Title: RASSF5 Ras association domain-containing protein 5 in Homo sapiens [Q8WWW0]

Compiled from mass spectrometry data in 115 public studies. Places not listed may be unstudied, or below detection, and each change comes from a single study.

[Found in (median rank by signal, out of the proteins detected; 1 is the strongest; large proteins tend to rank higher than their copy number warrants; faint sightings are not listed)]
- bronchoalveolar lavage fluid; rank 1300 of 4600 (1 study)
- MM.1S cells; rank 1700 of 6100 (6 studies, 1000 to 2800)
- CD4+ T cells; rank 2000 of 7700 (3 studies, 1600 to 3300)
- CD8+ CAR-T cells; rank 2000 of 6400 (1 study)
- neutrophils; rank 1600 of 3100 (4 studies, 1400 to 1700)
- blood neutrophils; rank 1800 of 4000 (7 studies, 1100 to 1900)
- naive T cells; rank 2100 of 5400 (1 study)
- sputum; rank 1500 of 2600 (1 study)
- JJN-3 cells; rank 2700 of 8400 (1 study)
- adrenal gland; rank 2400 of 6300 (1 study)
- OCI-AML2 cells; rank 1700 of 2700 (1 study)
- LP-1 cells; rank 2900 of 8100 (1 study)
- CD8+ T cells; rank 1700 of 2600 (1 study)
- iPSC-derived microglia; rank 2800 of 6700 (2 studies, 2300 to 3200)
- vertebra bone marrow; rank 2500 of 5400 (1 study)
- memory T cells; rank 2600 of 5500 (1 study)
- THP-1 macrophages; rank 2600 of 5500 (2 studies, 2200 to 3100)
- T cells; rank 2300 of 4000 (5 studies, 1700 to 2500)
- activated CD4+ T cells; rank 2100 of 3400 (1 study)
- induced regulatory T cells; rank 2100 of 3500 (1 study)
- lymphoma cell lines; rank 3500 of 9100 (1 study)
- RC-K8 cells; rank 3300 of 7800 (1 study)
- KMS-34 cells; rank 2500 of 4700 (1 study)
- jejunal enteroids; rank 3100 of 6700 (1 study)
- peripheral blood mononuclear cells; rank 3000 of 6100 (4 studies, 2100 to 3500)
- K562 cells; rank 3400 of 7700 (8 studies, middle half 3100 to 4000)
- AML cells; rank 3100 of 6600 (1 study)
- HMy2.C1R cells; rank 3400 of 7700 (1 study)
- pelvis bone marrow; rank 2900 of 5500 (1 study)
- NCI-H929 cells; rank 3600 of 8500 (1 study)
- CD4+ CAR-T cells; rank 2800 of 5100 (1 study)
- OCI-AML3 cells; rank 2600 of 4300 (1 study)
- microglia; rank 3400 of 7200 (1 study)
- OPM-2 cells; rank 3600 of 8100 (1 study)
- chronic lymphocytic leukemia cells; rank 2600 of 4000 (2 studies, 2400 to 2800)
- CD4+CCR6+ T cells; rank 2900 of 5000 (1 study)
- Jurkat cells; rank 3800 of 7500 (9 studies, middle half 2800 to 3900)
- jejunal enterocytes; rank 3600 of 6200 (1 study)
- jejunal mucosa; rank 3800 of 6400 (1 study)
- MDA-MB-468 cells; rank 5000 of 11000 (1 study)
- leukemic stem/progenitor cells; rank 4300 of 7800 (1 study)
- NALM-6 cells; rank 4500 of 8100 (1 study)
- mobilized peripheral blood CD34+ cells; rank 4600 of 8300 (1 study)
- MV4-11 cells; rank 4300 of 7400 (3 studies, 4300 to 4800)
- COR-L24 cells; rank 4800 of 8500 (1 study)
- bone marrow plasma cells; rank 4100 of 5900 (1 study)
- enteroids; rank 4300 of 6300 (1 study)
- HT-29 cells; rank 5100 of 8600 (2 studies, 4800 to 5300)
- iPSC-derived macrophages; rank 4600 of 7200 (2 studies, 3000 to 6300)
- pancreatic tumor; rank 4800 of 7600 (1 study)
- skin organoid epidermis; rank 4600 of 7100 (1 study)
- MEG-01 cells; rank 4700 of 7400 (1 study)
- pancreatic islets; rank 4700 of 6900 (1 study)
- T-ALL cells; rank 5000 of 7500 (1 study)
- cultured cancer cells; rank 5400 of 8300 (1 study)
- TT cells; rank 5400 of 8100 (1 study)
- lung; rank 6100 of 9800 (2 studies)
- PSN1 cells; rank 5800 of 8900 (1 study)
- HEK293 cells; rank 6200 of 10000 (2 studies, 5500 to 7000)
- LPS141 cells; rank 5700 of 8200 (1 study)
- colorectal tumor; rank 6400 of 10000 (1 study)
- Merkel cell carcinoma xenograft tumor (Homo sapiens with Mus musculus); rank 7100 of 11000 (1 study)

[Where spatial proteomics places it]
- cytosol, including cytoskeleton; HCC827 cells, U251 cells
- actin cytoskeleton, cytosol; HEK293 cells

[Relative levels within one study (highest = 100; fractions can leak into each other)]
- haematopoietic and lymphoid cancer cell lines 100, prostate cancer cell lines 21, thyroid cancer cells 13, endometrium cancer cell lines 11, down to autonomic ganglia cancer cell lines 5
- HCC1187 cells 100, HCC1937 cells 37, HCC70 cells 35, HCC1954 cells 20, down to LCC2 cells 13
- BT-20 cells 100, HCC1143 cells 39, SUM149PT cells 30, HCC38 cells 28, down to T47D cells 21
- HCC1937 cells 100, MDA-MB-468 cells 50, MDA-MB-231 cells 37, HCC1599 cells 20, down to BT-549 cells 13
- COG-LL-319h cells 100, NALM-16 cells 68, CCRF-SB cells 55, 697 cells 55, down to PF-382 cells 12
- Jurkat cells 100, K562 cells 32, LPS141 cells 20, SK-MEL-147 cells 11
- Jurkat cells 100, HEK293 cells 2, LNCaP cells 1

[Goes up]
- term vs second trimester gestation, in extracellular vesicles isolated from human amniotic fluid: 3.2× (n=6)
- 14 days on 2D polystyrene vs day 0, in CD34-positive hematopoietic stem cells from mobilized peripheral blood of healthy donors, expanded in vitro: 2.1× (n=4)
- 14 days on 3D PDMS scaffolds vs day 0, in CD34-positive hematopoietic stem cells from mobilized peripheral blood of healthy donors, expanded in vitro: 2.3× (n=4)
- sodium butyrate (0.5 mM, 5 days) vs undifferentiated, in human HL-60 clone 15 cells: 1.8× (n=4)
- sodium butyrate plus IL-5 (5 days) vs undifferentiated, in human HL-60 clone 15 cells: 2× (n=4)
- day 7 of neuronal induction vs undifferentiated iPSCs, in human iPSC-derived cells carrying doxycycline-inducible NGN2, cultured feeder-free: quantified only in Day 7 neurons (n=3)
- IFNγ plus LPS (48 h) vs untreated, in macrophages differentiated from human induced pluripotent stem cells: 2.7× (n=3)
- IFNγ plus LPS vs IL-4 (48 h), in macrophages differentiated from human induced pluripotent stem cells: 3.6× (n=3)
- co-culture with neural progenitor cells vs spheroids alone, in human MCF-7 breast cancer cells FACS-sorted from 3D spheroids: 1.6× (n=4)
- LPS (4 h) vs untreated, in human monocyte-derived dendritic cells differentiated in culture from blood monocytes: 1.9× (n=5)
- ONECUT2 induction with doxycycline vs uninduced, in human NCI-H510 small cell lung cancer cells with doxycycline-inducible ONECUT2: quantified only in ONECUT2 induced (n=4)
- ZNF217 knockout vs wild type, in human RC-K8 lymphoma cell clones: 1.5× (n=4)
- differentiation for 10 days vs undifferentiated, wild type, in human SH-SY5Y neuroblastoma cells: 2.2× (n=3)
- prostratin vs untreated, in human U1 promonocytic cells latently infected with HIV-1: 2.1× (n=3)
- prostratin vs untreated, in human U937 promonocytic cells: 1.5× (n=3)

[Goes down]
- 22Rv1 prostate cancer cells vs benign RWPE-1 cells, both in MEM, in human 22Rv1 prostate cancer cells vs human RWPE-1 benign prostate epithelial cells: quantified only in RWPE-1 MEM (n=3)
- EBV infection (4 days) vs uninfected, in primary B cells isolated from human peripheral blood and cultured: 1.3× (n=3)
- EBV infection (7 days) vs uninfected, in primary B cells isolated from human peripheral blood and cultured: 1.4× (n=3)
- 24 h after induction vs uninduced, both DMSO vehicle, in chromatin fraction of human BLaER1 cells: 1.6× (n=3)
- metformin vs no metformin, both with IFN-gamma, in human monocyte-derived macrophages: 1.5× (n=8)
- PC3 prostate cancer cells vs benign RWPE-1 cells, both in MEM, in human PC3 prostate cancer cells vs human RWPE-1 benign prostate epithelial cells: 2.5× (n=3)
- KSFM vs MEM culture medium in RWPE-1 cells, in human RWPE-1 benign prostate epithelial cells: 2.2× (n=3)
- chronic vs acute stimulation at day 8, in in vitro stimulated primary human T cells: 1.5× (n=3)
- MVA infection (12 h) vs mock-infected (12 h), in PMA-differentiated human THP-1 macrophages: 1.5× (n=2)
- MVA infection with cytosine arabinoside (12 h) vs mock-infected (12 h), in PMA-differentiated human THP-1 macrophages: 1.6× (n=2)
- reconditioning with whole blood vs decellularized, in tissue-engineered human veins: 1.3× (n=15)

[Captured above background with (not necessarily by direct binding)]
- p62 pull-down vs IgG control, untreated cells, in anti-p62 immunoprecipitates from human A549 cells vs IgG control immunoprecipitates from human A549 cells: quantified only in p62 IP untreated (n=4)
- KRAS G12V PhastID pull-down vs no-bait control, in PhastID proximity-labeling streptavidin pull-downs from human A549 cells: quantified only in KRAS G12V bait (n=3)
- RAF1 catalytic domain-TurboID vs GFP-TurboID, both in full medium, in streptavidin pull-downs of biotinylated proteins from human cells with doxycycline-inducible TurboID fusions: 2.1× (n=3)
- Kv1.3-TurboID fusion pull-down vs non-TurboID control pull-down, in streptavidin pull-downs of biotinylated proteins from human Jurkat T cells: quantified only in Kv1.3-TurboID (n=3)
- BirA-KINDLIN3 vs wild type, both with biotin, in streptavidin pull-downs from human NB4 promyelocytic leukemia cells differentiated with ATRA for 7 days: quantified only in BirA-KINDLIN3 + biotin (n=3)

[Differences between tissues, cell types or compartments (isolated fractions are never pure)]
- nucleus vs cytosol, resting cells, in Homo sapiens CD4+ T cells: 3.1× lower (n=3)
- membrane/organelle fraction vs cytosol, resting cells, in Homo sapiens CD4+ T cells: 2.9× lower (n=3)

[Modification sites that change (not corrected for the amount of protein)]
- S260 phosphorylation (Q8WWW0): SCF (8 min) vs untreated, in human skin-derived mast cells cultured from skin: 1.9× higher (n=3)
- S260 phosphorylation (Q8WWW0): SCF (8 min) vs untreated, in human skin-derived mast cells cultured from foreskin tissue: 1.9× higher (n=3)